Title: Equus caballus Isoform of F6WDW3, Keratin 10A (KRT10A)

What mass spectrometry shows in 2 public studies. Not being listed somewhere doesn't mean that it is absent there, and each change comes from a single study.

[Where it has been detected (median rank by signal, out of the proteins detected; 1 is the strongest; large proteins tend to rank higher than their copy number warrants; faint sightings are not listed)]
* left ventricle | no. 450 of 2700 (1 study)
* right atrium | no. 590 of 3000 (1 study)
* left atrium | no. 1000 of 2800 (2 studies, 420 to 1600)